Liver proteome of female Lal-/- mice given the pan-PPAR agonist lanifibranor versus vehicle (1 to 179 of 358)

Female mice lacking lysosomal acid lipase, which develop fatty, inflamed livers, were gavaged daily for three weeks with lanifibranor or with vehicle alone, and their livers were compared. Lanifibranor activates all three peroxisome proliferator-activated receptors (PPARα, δ and γ). These nuclear receptors switch on genes for fatty acid uptake and oxidation and damp inflammatory signalling.

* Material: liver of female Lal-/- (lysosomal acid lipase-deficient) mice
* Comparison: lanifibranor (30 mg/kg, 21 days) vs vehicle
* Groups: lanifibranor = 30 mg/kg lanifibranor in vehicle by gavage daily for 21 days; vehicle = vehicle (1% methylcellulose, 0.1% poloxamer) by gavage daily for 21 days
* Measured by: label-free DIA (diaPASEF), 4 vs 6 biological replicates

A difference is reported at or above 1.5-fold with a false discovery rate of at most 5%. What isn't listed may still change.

Of 5589 proteins tested, 254 were higher and 104 lower in “lanifibranor” than in “vehicle”.

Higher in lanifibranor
* Cyp4a14 (Cytochrome P450 4A14): 110-fold, 4/4 agree
* Cyp4a10 (Cytochrome P450 4A10): 27-fold, 4/4 agree
* Ehhadh (Peroxisomal bifunctional enzyme): 21-fold, 4/4 agree
* Acot1 (Acyl-coenzyme A thioesterase 1): 16-fold, 4/4 agree
* Acaa1b (3-ketoacyl-CoA thiolase B, peroxisomal): 16-fold, 4/4 agree
* Pcnx3 (Pecanex-like protein 3): 16-fold, 2/2 agree
* Acot3 (Acyl-coenzyme A thioesterase 3): 13-fold, 4/4 agree
* Acot2 (Acyl-coenzyme A thioesterase 2, mitochondrial): 11-fold, 4/4 agree
* Pex11a (Peroxisomal membrane protein 11A): 8-fold, 4/4 agree
* Retsat (All-trans-retinol 13,14-reductase): 7.7-fold, 4/4 agree
* Acox1 (Peroxisomal acyl-coenzyme A oxidase 1): 7-fold, 4/4 agree
* Vnn1 (Pantetheinase): 5.3-fold, 4/4 agree
* Acot4 (Peroxisomal succinyl-coenzyme A thioesterase): 5.3-fold, 4/4 agree
* Me1 (NADP-dependent malic enzyme): 5.1-fold, 4/4 agree
* Tmem254 (Transmembrane protein 254): 4.8-fold, 4/4 agree
* Abcd3 (ATP-binding cassette sub-family D member 3): 4.8-fold, 4/4 agree
* Decr2 (Peroxisomal 2,4-dienoyl-CoA reductase [(3E)-enoyl-CoA-producing]): 4.8-fold, 4/4 agree
* Mpc1 (Mitochondrial pyruvate carrier 1): 4.6-fold, 4/4 agree
* Acaa1a (3-ketoacyl-CoA thiolase A, peroxisomal): 4.6-fold, 4/4 agree
* Cyp8b1 (7-alpha-hydroxycholest-4-en-3-one 12-alpha-hydroxylase): 4.5-fold, 4/4 agree
* Tmem135 (Transmembrane protein 135): 4.4-fold, 4/4 agree
* Acsl1 (Long-chain-fatty-acid--CoA ligase 1): 4.4-fold, 4/4 agree
* Pex16 (Peroxisomal membrane protein PEX16): 4.2-fold, 4/4 agree
* Rab30 (Ras-related protein Rab-30): 4.2-fold, 4/4 agree
* Ces1f (Carboxylesterase 1F): 4-fold, 4/4 agree
* Tm7sf2 (Delta(14)-sterol reductase TM7SF2): 3.9-fold, 4/4 agree
* Acad11 (Acyl-CoA dehydrogenase family member 11): 3.8-fold, 4/4 agree
* Sigmar1 (Sigma non-opioid intracellular receptor 1): 3.7-fold, 4/4 agree
* Ugt3a1 (UDP-glucuronosyltransferase 3A1): 3.6-fold, 4/4 agree
* Scd1 (Acyl-CoA desaturase 1): 3.6-fold, 4/4 agree
* Rdh16 (Retinol dehydrogenase 16): 3.5-fold, 4/4 agree
* Crot (Peroxisomal carnitine O-octanoyltransferase): 3.4-fold, 4/4 agree
* Uqcrh (Cytochrome b-c1 complex subunit 6, mitochondrial): 3.4-fold, 4/4 agree
* Bnip3 (BCL2/adenovirus E1B 19 kDa protein-interacting protein 3): 3.4-fold, 4/4 agree
* Ly6d (Lymphocyte antigen 6D): 3.3-fold, 4/4 agree
* Hacl1 (2-hydroxyacyl-CoA lyase 1): 3.3-fold, 4/4 agree
* Fabp1 (Fatty acid-binding protein, liver): 3.3-fold, 4/4 agree
* Aldh3a2 (Aldehyde dehydrogenase family 3 member A2): 3.3-fold, 4/4 agree
* Hacd3 (Very-long-chain (3R)-3-hydroxyacyl-CoA dehydratase 3): 3.3-fold, 4/4 agree
* Acot12 (Acetyl-coenzyme A thioesterase): 3.3-fold, 4/4 agree
* Cldn3 (Claudin-3): 3.2-fold, 4/4 agree
* Gm4952 (Glycine N-acyltransferase-like protein): 3.2-fold, 4/4 agree
* Sar1b (Small COPII coat GTPase SAR1B): 3.2-fold, 4/4 agree
* Pxmp4 (Peroxisomal membrane protein 4): 3.2-fold, 4/4 agree
* Ddhd2 (Triacylglycerol hydrolase DDHD2): 3.2-fold, 3/3 agree
* Slc25a20 (Mitochondrial carnitine/acylcarnitine carrier protein): 3.2-fold, 4/4 agree
* Slc25a17 (Peroxisomal membrane protein PMP34): 3.2-fold, 4/4 agree
* Gpat3 (Glycerol-3-phosphate acyltransferase 3): 3.2-fold, 4/4 agree
* Fads2 (Acyl-CoA 6-desaturase): 3.2-fold, 4/4 agree
* Gpam (Glycerol-3-phosphate acyltransferase 1, mitochondrial): 3.2-fold, 4/4 agree
* Eci2 (Enoyl-CoA delta isomerase 2): 3.1-fold, 4/4 agree
* Uqcr10 (Cytochrome b-c1 complex subunit 9): 3.1-fold, 4/4 agree
* Nudt7 (Peroxisomal coenzyme A diphosphatase NUDT7): 3.1-fold, 4/4 agree
* Slc27a2 (Long-chain fatty acid transport protein 2): 3.1-fold, 4/4 agree
* Hsd17b4 (Peroxisomal multifunctional enzyme type 2): 3.1-fold, 4/4 agree
* Fabp2 (Fatty acid-binding protein, intestinal): 3.1-fold, 4/4 agree
* Mrps24 (Small ribosomal subunit protein uS3m): 3.1-fold, 4/4 agree
* Ces1e (Carboxylesterase 1E): 3-fold, 4/4 agree
* Cyp17a1 (Steroid 17-alpha-hydroxylase/17,20 lyase): 3-fold, 4/4 agree
* Hsd17b7 (3-keto-steroid reductase/17-beta-hydroxysteroid dehydrogenase 7): 3-fold, 4/4 agree
* Fitm2 (Acyl-coenzyme A diphosphatase FITM2): 3-fold, 4/4 agree
* Elovl5 (Very long chain fatty acid elongase 5): 3-fold, 4/4 agree
* Dhcr7 (7-dehydrocholesterol reductase): 3-fold, 4/4 agree
* Abhd6 (Monoacylglycerol lipase ABHD6): 2.9-fold, 4/4 agree
* Reep6 (Receptor expression-enhancing protein 6): 2.9-fold, 4/4 agree
* Acss2 (Acetyl-coenzyme A synthetase, cytoplasmic): 2.9-fold, 4/4 agree
* Cpt2 (Carnitine O-palmitoyltransferase 2, mitochondrial): 2.9-fold, 4/4 agree
* Csrp3 (Cysteine and glycine-rich protein 3): 2.9-fold, 4/4 agree
* Abcg5 (ATP-binding cassette sub-family G member 5): 2.9-fold, 4/4 agree
* Ndufa3 (NADH dehydrogenase [ubiquinone] 1 alpha subcomplex subunit 3): 2.9-fold, 4/4 agree
* Tdrp (Testis development-related protein): 2.9-fold, 4/4 agree
* Crat (Carnitine O-acetyltransferase): 2.9-fold, 4/4 agree
* Tlcd4 (TLC domain-containing protein 4): 2.8-fold, 4/4 agree
* Hmgcs2 (Hydroxymethylglutaryl-CoA synthase, mitochondrial): 2.8-fold, 4/4 agree
* Hsd17b10 (3-hydroxyacyl-CoA dehydrogenase type-2): 2.8-fold, 4/4 agree
* Eci1 (Enoyl-CoA delta isomerase 1, mitochondrial): 2.8-fold, 4/4 agree
* Entpd5 (Ectonucleoside triphosphate diphosphohydrolase 5): 2.8-fold, 4/4 agree
* Slc25a10 (Mitochondrial dicarboxylate carrier): 2.8-fold, 4/4 agree
* Lonp2 (Lon protease homolog 2, peroxisomal): 2.8-fold, 4/4 agree
* Ephx2 (Bifunctional epoxide hydrolase 2): 2.8-fold, 4/4 agree
* Cyp2d10 (Cytochrome P450 2D10): 2.7-fold, 4/4 agree
* Kmo (Kynurenine 3-monooxygenase): 2.7-fold, 4/4 agree
* Cyp51a1 (Lanosterol 14-alpha demethylase): 2.7-fold, 4/4 agree
* Ugt2b17 (UDP-glucuronosyltransferase 2B17): 2.7-fold, 4/4 agree
* Bbox1 (Gamma-butyrobetaine dioxygenase): 2.7-fold, 4/4 agree
* Pafah2 (Platelet-activating factor acetylhydrolase 2, cytoplasmic): 2.7-fold, 4/4 agree
* Hsdl2 (Hydroxysteroid dehydrogenase-like protein 2): 2.7-fold, 4/4 agree
* Acsl5 (Long-chain-fatty-acid--CoA ligase 5): 2.7-fold, 4/4 agree
* Cyp3a25 (Cytochrome P450 3A25): 2.6-fold, 4/4 agree
* Vwa8 (von Willebrand factor A domain-containing protein 8): 2.6-fold, 4/4 agree

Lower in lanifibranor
* Actg2 (Actin, gamma-enteric smooth muscle): 3.5-fold, 4/4 agree
* Tnip1 (TNFAIP3-interacting protein 1): 3.1-fold, 3/3 agree
* Filip1l (Filamin A-interacting protein 1-like): 3.1-fold, 3/3 agree
* Camp (Cathelicidin antimicrobial peptide): 2.8-fold, 4/4 agree
* Ferry3 (FERRY endosomal RAB5 effector complex subunit 3): 2.8-fold, 3/3 agree
* Prkar2b (cAMP-dependent protein kinase type II-beta regulatory subunit): 2.7-fold, 4/4 agree
* Mfge8 (Lactadherin): 2.6-fold, 4/4 agree
* Hpf1 (Histone PARylation factor 1): 2.5-fold, 3/3 agree
* Fhl2 (Four and a half LIM domains protein 2): 2.5-fold, 4/4 agree
* C1qc (Complement C1q subcomponent subunit C): 2.4-fold, 4/4 agree
* Rab8b (Ras-related protein Rab-8B): 2.4-fold, 4/4 agree
* Svep1 (Sushi, von Willebrand factor type A, EGF and pentraxin domain-containing protein 1): 2.4-fold, 3/3 agree
* C1qa (Complement C1q subcomponent subunit A): 2.4-fold, 4/4 agree
* Noc4l (Nucleolar complex protein 4 homolog): 2.3-fold, 2/2 agree
* P4ha1 (Prolyl 4-hydroxylase subunit alpha-1): 2.3-fold, 4/4 agree
* Afap1 (Actin filament-associated protein 1): 2.3-fold, 4/4 agree
* Ncf1 (Neutrophil cytosol factor 1): 2.2-fold, 4/4 agree
* Ctss (Cathepsin S): 2.1-fold, 4/4 agree
* Igfbp7 (Insulin-like growth factor-binding protein 7): 2.1-fold, 4/4 agree
* Soat1 (Sterol O-acyltransferase 1): 2.1-fold, 4/4 agree
* Zdhhc13 (Palmitoyltransferase ZDHHC13): 2.1-fold, 3/3 agree
* Arhgap24 (Rho GTPase-activating protein 24): 2-fold, 4/4 agree
* Lmcd1 (LIM and cysteine-rich domains protein 1): 2-fold, 3/3 agree
* Dbn1 (Drebrin): 2-fold, 4/4 agree
* Cfp (Properdin): 2-fold, 4/4 agree
* Serpinh1 (Serpin H1): 2-fold, 4/4 agree
* Lrrc25 (Leucine-rich repeat-containing protein 25): 2-fold, 4/4 agree
* Itgb2 (Integrin beta-2): 2-fold, 4/4 agree
* Tgfbi (Transforming growth factor-beta-induced protein ig-h3): 2-fold, 4/4 agree
* Cd63 (CD63 antigen): 2-fold, 4/4 agree
* Arhgdib (Rho GDP-dissociation inhibitor 2): 2-fold, 4/4 agree
* Tagln (Transgelin): 2-fold, 4/4 agree
* Ckap4 (Cytoskeleton-associated protein 4): 2-fold, 4/4 agree
* Cd200 (OX-2 membrane glycoprotein): 2-fold, 4/4 agree
* Prkcb (Protein kinase C beta type): 1.9-fold, 4/4 agree
* Stk17b (Serine/threonine-protein kinase 17B): 1.9-fold, 4/4 agree
* Pycr2 (Pyrroline-5-carboxylate reductase 2): 1.9-fold, 4/4 agree
* Golph3l (Golgi phosphoprotein 3-like): 1.9-fold, 4/4 agree
* Nptn (Neuroplastin): 1.9-fold, 4/4 agree
* Pdlim7 (PDZ and LIM domain protein 7): 1.8-fold, 4/4 agree
* Septin8 (Septin-8): 1.8-fold, 4/4 agree
* Oxct1 (Succinyl-CoA:3-ketoacid coenzyme A transferase 1, mitochondrial): 1.8-fold, 4/4 agree
* Ston1 (Stonin-1): 1.8-fold, 4/4 agree
* Capg (Macrophage-capping protein): 1.8-fold, 4/4 agree
* Sirpa (Tyrosine-protein phosphatase non-receptor type substrate 1): 1.8-fold, 4/4 agree
* Babam1 (BRISC and BRCA1-A complex member 1): 1.8-fold, 4/4 agree
* Capn5 (Calpain-5): 1.8-fold, 4/4 agree
* Anxa1 (Annexin A1): 1.8-fold, 4/4 agree
* Trim47 (E3 ubiquitin-protein ligase TRIM47): 1.8-fold, 3/3 agree
* Rhoc (Rho-related GTP-binding protein RhoC): 1.8-fold, 4/4 agree
* Art4 (Ecto-ADP-ribosyltransferase 4): 1.8-fold, 4/4 agree
* Itgax (Integrin alpha-X): 1.8-fold, 4/4 agree
* Fgd4 (FYVE, RhoGEF and PH domain-containing protein 4): 1.8-fold, 3/3 agree
* Ugt1a7 (UDP-glucuronosyltransferase 1A7): 1.8-fold, 4/4 agree
* Sowahc (Ankyrin repeat domain-containing protein SOWAHC): 1.7-fold, 4/4 agree
* Niban2 (Protein Niban 2): 1.7-fold, 4/4 agree
* Ampd3 (AMP deaminase 3): 1.7-fold, 4/4 agree
* Nans (N-acetylneuraminate-9-phosphate synthase): 1.7-fold, 4/4 agree
* Slc3a2 (Amino acid transporter heavy chain SLC3A2): 1.7-fold, 4/4 agree
* Arpc3 (Actin-related protein 2/3 complex subunit 3): 1.7-fold, 4/4 agree
* Csrp1 (Cysteine and glycine-rich protein 1): 1.7-fold, 4/4 agree
* Cd44 (CD44 antigen): 1.7-fold, 4/4 agree
* Elmo1 (Engulfment and cell motility protein 1): 1.7-fold, 4/4 agree
* Arhgap17 (Rho GTPase-activating protein 17): 1.7-fold, 4/4 agree
* Arrb1 (Beta-arrestin-1): 1.7-fold, 4/4 agree
* Cd84 (SLAM family member 5): 1.7-fold, 4/4 agree
* Serpinb8 (Serpin B8): 1.7-fold, 4/4 agree
* Hdac2 (Histone deacetylase 2): 1.7-fold, 4/4 agree
* Ppp3cb (Serine/threonine-protein phosphatase 2B catalytic subunit beta isoform): 1.7-fold, 3/3 agree
* Pygm (Glycogen phosphorylase, muscle form): 1.7-fold, 4/4 agree
* Mical1 ([F-actin]-monooxygenase MICAL1): 1.6-fold, 4/4 agree
* Fbln5 (Fibulin-5): 1.6-fold, 4/4 agree
* Anxa3 (Annexin A3): 1.6-fold, 4/4 agree
* Hmgb1 (High mobility group protein B1): 1.6-fold, 4/4 agree
* Myh10 (Myosin-10): 1.6-fold, 4/4 agree
* Pip4k2a (Phosphatidylinositol 5-phosphate 4-kinase type-2 alpha): 1.6-fold, 4/4 agree
* Anxa4 (Annexin A4): 1.6-fold, 4/4 agree
* Msn (Moesin): 1.6-fold, 4/4 agree
* Myof (Myoferlin): 1.6-fold, 4/4 agree
* Paox (Peroxisomal N(1)-acetyl-spermine/spermidine oxidase): 1.6-fold, 4/4 agree
* Stam2 (Signal transducing adapter molecule 2): 1.6-fold, 4/4 agree
* C9orf72 (Guanine nucleotide exchange factor C9orf72 homolog): 1.6-fold, 4/4 agree
* Vasp (Vasodilator-stimulated phosphoprotein): 1.6-fold, 4/4 agree
* Dnmt3a (DNA (cytosine-5)-methyltransferase 3A): 1.6-fold, 4/4 agree
* Ptpre (Receptor-type tyrosine-protein phosphatase epsilon): 1.6-fold, 4/4 agree
* Sun2 (SUN domain-containing protein 2): 1.6-fold, 4/4 agree
* Cd82 (CD82 antigen): 1.6-fold, 4/4 agree
* Tln1 (Talin-1): 1.6-fold, 4/4 agree
* Ptgr1 (Prostaglandin reductase 1): 1.6-fold, 4/4 agree

The strongest rises are textbook PPARα targets: the Cyp4a fatty acid ω-hydroxylases, peroxisomal β-oxidation enzymes (EHHADH, ACOX1, thiolases) and acyl-CoA thioesterases, with peroxisomal proteins as a group shifting most. Decreases include myeloid and complement proteins (C1q chains, cathepsin S, integrin β2, NCF1) and collagen-processing and matrix proteins such as Serpin H1, prolyl 4-hydroxylase and TGFBI. Induction of peroxisomal enzymes by PPARα agonists is far stronger in rodent liver than in human liver.